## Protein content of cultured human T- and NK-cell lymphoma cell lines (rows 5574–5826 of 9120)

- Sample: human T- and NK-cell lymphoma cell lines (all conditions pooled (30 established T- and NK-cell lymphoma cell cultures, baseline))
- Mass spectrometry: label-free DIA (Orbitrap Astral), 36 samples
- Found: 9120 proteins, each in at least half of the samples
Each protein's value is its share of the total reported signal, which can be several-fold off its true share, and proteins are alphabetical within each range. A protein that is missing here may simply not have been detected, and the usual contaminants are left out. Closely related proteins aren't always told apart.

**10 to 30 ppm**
Probable inactive tRNA-specific adenosine deaminase-like protein 3 (ADAT3); 1-acyl-sn-glycerol-3-phosphate acyltransferase alpha (AGPAT1); 5-aminolevulinate synthase, non-specific, mitochondrial (ALAS1); tRNA (carboxymethyluridine(34)-5-O)-methyltransferase ALKBH8 (ALKBH8); AP-5 complex subunit mu-1 (AP5M1); DNA-(apurinic or apyrimidinic site) endonuclease 2 (APEX2); Amyloid protein-binding protein 2 (APPBP2); ADP-ribosylation factor-like protein 6 (ARL6); Cyclic AMP-dependent transcription factor ATF-6 beta (ATF6B); ATP synthase F(0) complex subunit e, mitochondrial (ATP5ME); B-cell CLL/lymphoma 7 protein family member C (BCL7C).
Baculoviral IAP repeat-containing protein 5 (BIRC5); Bromodomain and PHD finger-containing protein 3 (BRPF3); UPF0415 protein C7orf25 (C7orf25); Calmodulin-regulated spectrin-associated protein 2 (CAMSAP2); Caspase recruitment domain-containing protein 11 (CARD11); Caspase recruitment domain-containing protein 16 (CARD16); Caspase-10 (CASP10); Coiled-coil domain-containing protein 167 (CCDC167); CD109 antigen (CD109); M-phase inducer phosphatase 3 (CDC25C); Cell division cycle-associated 7-like protein (CDCA7L).
Cyclin-dependent kinase 8 (CDK8); Carboxylesterase 3 (CES3); Cytosolic iron-sulfur assembly component 3 (CIAO3); Dual specificity protein kinase CLK1 (CLK1); Citramalyl-CoA lyase, mitochondrial (CLYBL); Collagen alpha-1(XII) chain (COL12A1); Coronin-2A (CORO2A); Ceramide-1-phosphate transfer protein (CPTP); Carnitine O-acetyltransferase (CRAT); ATP-dependent RNA helicase DDX3Y (DDX3Y); DNA fragmentation factor subunit beta (DFFB).
Dedicator of cytokinesis protein 10 (DOCK10); Dedicator of cytokinesis protein 9 (DOCK9); tRNA-uridine aminocarboxypropyltransferase 2 (DTWD2); Endothelin-converting enzyme 1 (ECE1); Peroxisomal bifunctional enzyme (EHHADH); ER membrane protein complex subunit 4 (EMC4); Ergosterol biosynthetic protein 28 homolog (ERG28); Exostosin-1 (EXT1); Exostosin-like 2 (EXTL2); Protein FAM117B (FAM117B); Protein FAM83D (FAM83D).
Fermitin family homolog 2 (FERMT2); FYVE, RhoGEF and PH domain-containing protein 4 (FGD4); Peptidyl-prolyl cis-trans isomerase FKBP7 (FKBP7); FK506-binding protein-like (FKBPL); Fucose-1-phosphate guanylyltransferase (FPGT); FYN-binding protein 1 (FYB1); GTP cyclohydrolase 1 (GCH1); Glutaminase liver isoform, mitochondrial (GLS2); Glycerophosphocholine phosphodiesterase GPCPD1 (GPCPD1); HMG box-containing protein 1 (HBP1); Histone deacetylase 8 (HDAC8).
HMG domain-containing protein 4 (HMGXB4); BLOC-2 complex member HPS5 (HPS5); Interferon regulatory factor 2 (IRF2); Interferon-stimulated 20 kDa exonuclease-like 2 (ISG20L2); Inositol 1,4,5-trisphosphate-gated calcium channel ITPR3 (ITPR3); Intersectin-1 (ITSN1); Lysine-specific histone demethylase 2 (KDM1B); Protein KHNYN (KHNYN); Uncharacterized protein KIAA0513 (KIAA0513); Kelch-like protein 7 (KLHL7); La-related protein 1B (LARP1B).
Low-density lipoprotein receptor (LDLR); Lipopolysaccharide-induced tumor necrosis factor-alpha factor (LITAF); Leucine-rich repeat-containing protein 41 (LRRC41); Lipolysis-stimulated lipoprotein receptor (LSR); Leucine-zipper-like transcriptional regulator 1 (LZTR1); Maternal embryonic leucine zipper kinase (MELK); Calcium uptake protein 1, mitochondrial (MICU1); MAP kinase-interacting serine/threonine-protein kinase 1 (MKNK1); Protein ENL (MLLT1); rRNA methyltransferase 2, mitochondrial (MRM2); Mitochondrial peptide methionine sulfoxide reductase (MSRA).
Phosphatidylinositol-3,5-bisphosphate 3-phosphatase MTMR3 (MTMR3); Phosphatidylinositol-3,5-bisphosphate 3-phosphatase MTMR4 (MTMR4); Unconventional myosin-XVIIIb (MYO18B); NADH dehydrogenase [ubiquinone] 1 alpha subcomplex subunit 9, mitochondrial (NDUFA9); NF-kappa-B inhibitor epsilon (NFKBIE); Nuclear exosome regulator NRDE2 (NRDE2); NTF2-related export protein 1 (NXT1); Oxysterol-binding protein-related protein 3 (OSBPL3); PAXIP1-associated glutamate-rich protein 1 (PAGR1); GPI-anchor transamidase (PIGK); GPI-anchor transamidase component PIGU (PIGU).
Phosphatidylinositol 4-phosphate 3-kinase C2 domain-containing subunit beta (PIK3C2B); Pirin (PIR); E3 ubiquitin-protein ligase Praja-2 (PJA2); Patatin-like phospholipase domain-containing protein 6 (PNPLA6); Pancreatic progenitor cell differentiation and proliferation factor (PPDPF); Protein phosphatase 1 regulatory subunit 35 (PPP1R35); Protein kinase C eta type (PRKCH); cGMP-dependent protein kinase 2 (PRKG2); Proline-rich protein 3 (PRR3); Focal adhesion kinase 1 (PTK2); Rab11 family-interacting protein 1 (RAB11FIP1).
Ras association domain-containing protein 1 (RASSF1); Calcipressin-2 (RCAN2); RELT-like protein 1 (RELL1); Reticulophagy regulator 2 (RETREG2); All-trans-retinol 13,14-reductase (RETSAT); E3 ubiquitin-protein ligase RNF10 (RNF10); Histone deacetylase complex subunit SAP30L (SAP30L); S phase cyclin A-associated protein in the endoplasmic reticulum (SCAPER); SEC14-like protein 1 (SEC14L1); Selenoprotein S (SELENOS); Histone-lysine N-methyltransferase SETMAR (SETMAR).
E3 ubiquitin-protein ligase SIAH1 (SIAH1); Apoptosis regulatory protein Siva (SIVA1); Telomerase-binding protein EST1A (SMG6); Small integral membrane protein 7 (SMIM7); Smad nuclear-interacting protein 1 (SNIP1); Serine racemase (SRR); CMP-N-acetylneuraminate-beta-galactosamide-alpha-2,3-sialyltransferase 1 (ST3GAL1); STARD3 N-terminal-like protein (STARD3NL); Syntaxin-11 (STX11); Syntaxin-17 (STX17); Transcriptional adapter 1 (TADA1).
TAF5-like RNA polymerase II p300/CBP-associated factor-associated factor 65 kDa subunit 5L (TAF5L); TBC1 domain family member 25 (TBC1D25); Tudor domain-containing protein 7 (TDRD7); Transmembrane 7 superfamily member 3 (TM7SF3); Transmembrane protein 179B (TMEM179B); Mechanosensitive cation channel TMEM63B (TMEM63B); TOM1-like protein 2 (TOM1L2); Cellular tumor antigen p53 (TP53); E3 ubiquitin-protein ligase TRIM37 (TRIM37); Tubulin--tyrosine ligase (TTL); Tubulin epsilon chain (TUBE1).
Gamma-tubulin complex component 6 (TUBGCP6); Thioredoxin domain-containing protein 15 (TXNDC15); tRNA wybutosine-synthesizing protein 3 homolog (TYW3); Ufm1-specific protease 2 (UFSP2); Intermembrane lipid transfer protein VPS13A (VPS13A); WD repeat-containing protein 41 (WDR41); WD repeat domain-containing protein 83 (WDR83); Protein YIF1A (YIF1A); Zinc finger and BTB domain-containing protein 7A (ZBTB7A); Zinc finger FYVE domain-containing protein 1 (ZFYVE1); Zinc finger protein 277 (ZNF277).
Zinc finger protein 548 (ZNF548).

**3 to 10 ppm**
ATP-binding cassette sub-family A member 2 (ABCA2); Monoacylglycerol lipase ABHD6 (ABHD6); Angiogenic factor with G patch and FHA domains 1 (AGGF1); A-kinase anchor protein 10, mitochondrial (AKAP10); Akirin-2 (AKIRIN2); Rho GTPase-activating protein 19 (ARHGAP19); Ankyrin repeat and SOCS box protein 3 (ASB3); Abnormal spindle-like microcephaly-associated protein (ASPM); Single-strand DNA endonuclease ASTE1 (ASTE1); Bridge-like lipid transfer protein family member 3A (BLTP3A); BTB/POZ domain-containing protein 2 (BTBD2); Coiled-coil and C2 domain-containing protein 1B (CC2D1B); Coiled-coil domain-containing protein 174 (CCDC174); Coiled-coil domain-containing protein 92 (CCDC92); CD99 antigen-like protein 2 (CD99L2); Testis-specific chromodomain protein Y 2 (CDY2A/CDY1); Collagen alpha-3(VI) chain (COL6A3).
Collagen alpha-5(VI) chain (COL6A5); Casein kinase I isoform gamma-3 (CSNK1G3); C-terminal-binding protein 2 (CTBP2); Cytochrome b-245 light chain (CYBA); Diacylglycerol lipase-beta (DAGLB); Diacylglycerol kinase delta (DGKD); Disco-interacting protein 2 homolog C (DIP2C); DnaJ homolog subfamily C member 12 (DNAJC12); Dedicator of cytokinesis protein 6 (DOCK6); Protein downstream neighbor of Son (DONSON); Dual specificity protein phosphatase 22 (DUSP22); ER degradation-enhancing alpha-mannosidase-like protein 2 (EDEM2); Exocyst complex component 6B (EXOC6B); F-box only protein 5 (FBXO5); Guanylate-binding protein 5 (GBP5); 2-amino-3-ketobutyrate coenzyme A ligase, mitochondrial (GCAT); G protein-regulated inducer of neurite outgrowth 3 (GPRIN3).
Glutathione peroxidase 7 (GPX7); Tyrosine-protein kinase HCK (HCK); High mobility group protein 20A (HMG20A); Inhibitor of Bruton tyrosine kinase (IBTK); Iduronate 2-sulfatase (IDS); Interferon-related developmental regulator 1 (IFRD1); Zinc finger protein Helios (IKZF2); Inhibitor of growth protein 4 (ING4); Probable JmjC domain-containing histone demethylation protein 2C (JMJD1C); KAT8 regulatory NSL complex subunit 1 (KANSL1); BTB/POZ domain-containing protein KCTD12 (KCTD12); tRNA wybutosine-synthesizing protein 4 (LCMT2); LIM domain kinase 2 (LIMK2); Lipoyl amidotransferase LIPT1, mitochondrial (LIPT1); VIP36-like protein (LMAN2L); LIM domain only protein 7 (LMO7); Phosphatidate phosphatase LPIN1 (LPIN1).
Leucine-rich repeat-containing protein 14 (LRRC14); Leucine-rich repeat-containing protein 58 (LRRC58); Alpha-mannosidase 2C1 (MAN2C1); Ensconsin (MAP7); Cell surface glycoprotein MUC18 (MCAM); Methyl-CpG-binding protein 2 (MECP2); Histidine protein methyltransferase 1 homolog (METTL18); Calcium uptake protein 2, mitochondrial (MICU2); Myelin protein zero-like protein 1 (MPZL1); Metastasis-associated protein MTA3 (MTA3); Myc proto-oncogene protein (MYC); Unconventional myosin-Ie (MYO1E); Neutrophil cytosol factor 2 (NCF2); Serine/threonine-protein kinase Nek3 (NEK3); Merlin (NF2); Transcriptional repressor NF-X1 (NFX1); Neugrin (NGRN).
Uridine diphosphate glucose pyrophosphatase NUDT22 (NUDT22); Nucleoside diphosphate-linked moiety X motif 6 (NUDT6); Centriole and centriolar satellite protein OFD1 (OFD1); Oxysterol-binding protein-related protein 2 (OSBPL2); Phosphoprotein associated with glycosphingolipid-enriched microdomains 1 (PAG1); PDZ domain-containing protein 11 (PDZD11); Phosphatidylinositol 4-phosphate 5-kinase type-1 beta (PIP5K1B); Puratrophin-1 (PLEKHG4); Pleckstrin homology domain-containing family M member 2 (PLEKHM2); Perilipin-2 (PLIN2); Protein O-glucosyltransferase 3 (POGLUT3); Receptor-type tyrosine-protein phosphatase epsilon (PTPRE); Rab-3A-interacting protein (RAB3IP); Cell cycle checkpoint protein RAD17 (RAD17); Ras association domain-containing protein 8 (RASSF8); Retinol dehydrogenase 13 (RDH13); DNA polymerase zeta catalytic subunit (REV3L).
Regulator of G-protein signaling 1 (RGS1); Regulator of G-protein signaling 19 (RGS19); Secretion-regulating guanine nucleotide exchange factor (SERGEF); Signal-induced proliferation-associated 1-like protein 1 (SIPA1L1); Mitochondrial adenyl nucleotide antiporter SLC25A24 (SLC25A24); Small nuclear ribonucleoprotein E (SNRPE); Beta-1-syntrophin (SNTB1); Squalene monooxygenase (SQLE); SS18-like protein 2 (SS18L2); Serine/threonine/tyrosine-interacting protein (STYX); Transcription initiation factor TFIID subunit 4B (TAF4B); Transcription initiation factor TFIID subunit 6 (TAF6); DGAT1/2-independent enzyme synthesizing storage lipids (TMEM68); Proton-transporting V-type ATPase complex assembly regulator TMEM9 (TMEM9); Translocating chain-associated membrane protein 1 (TRAM1); Transcriptional-regulating factor 1 (TRERF1); Triple functional domain protein (TRIO).
NEDD8-conjugating enzyme UBE2F (UBE2F); Protein unc-119 homolog A (UNC119); WD repeat-containing protein 20 (WDR20); Palmitoyltransferase ZDHHC3 (ZDHHC3); Zinc fingers and homeoboxes protein 1 (ZHX1); Zinc finger protein 610 (ZNF610); Protein zyg-11 homolog B (ZYG11B).